Mus musculus CD209 antigen-like protein D (Cd209d)

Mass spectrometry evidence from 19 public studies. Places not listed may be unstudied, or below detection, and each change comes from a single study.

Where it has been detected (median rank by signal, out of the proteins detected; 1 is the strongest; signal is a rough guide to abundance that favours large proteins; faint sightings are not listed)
• subcutaneous white adipose tissue	rank 1400 of 6900 (2 studies, 1200 to 1600)
• back skin dermis	rank 1100 of 1900 (1 study)
• subcutaneous adipose tissue	rank 2400 of 6200 (2 studies, 2400 to 2500)
• adipose tissue	rank 2500 of 6500 (1 study)
• thoracic aorta	rank 3000 of 7900 (1 study)
• visceral adipose tissue	rank 3500 of 8700 (1 study)
• epididymal white adipose tissue	rank 3500 of 6200 (3 studies, 2700 to 3600)
• mammary xenograft tumor (Homo sapiens with Mus musculus)	rank 4200 of 8100 (1 study)
• brown adipose tissue	rank 4400 of 7000 (2 studies, 4300 to 4500)
• stomach	rank 5000 of 7700 (1 study)

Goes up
• 14-week-old vs 4-week-old females — paw skin (dermis and epidermis) of C57BL/6J mice — 3-fold (n=4)
• 14-week-old vs 4-week-old females — sciatic nerve of C57BL/6J mice — 4.4-fold (n=3)
• 4 weeks vs 1 week of age — spleen of C57BL/6J mice — quantified only in 4 weeks (n=10)
• 8 weeks vs 4 weeks of age — spleen of C57BL/6J mice — 1.6-fold (n=10)

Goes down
• adenine-induced chronic kidney disease vs control diet, both vehicle-treated — blood serum of adult male C57BL/6JCrl mice — 1.6-fold (n=5)
• adenine-induced chronic kidney disease vs control diet, both vehicle-treated — tibial bone marrow of adult male C57BL/6JCrl mice — 2-fold (n=5)
• methyl beta-cyclodextrin (24 h) vs vehicle — membrane fraction of bone marrow cells from INR leukemic mice cultured ex vivo — 2.7-fold (n=3)
• germline Ucp1 knockout vs wild type — brown adipose tissue of adult mice — 1.8-fold (n=8)
• imiquimod with vehicle gel vs vehicle gel only — back skin of adult mice — 2.2-fold (n=6)
• high-fat diet vs control diet — subcutaneous white adipose tissue of adult male C57BL/6 mice — 2.2-fold (n=6)
• high-fat diet in low responders vs control diet — subcutaneous white adipose tissue of adult male C57BL/6 mice — 2-fold (n=5)

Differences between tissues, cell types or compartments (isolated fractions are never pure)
• pDC vs cDC1 — Mus musculus — quantified only in pDC (n=4)
• pDC vs cDC2 — Mus musculus — 13-fold higher (n=4)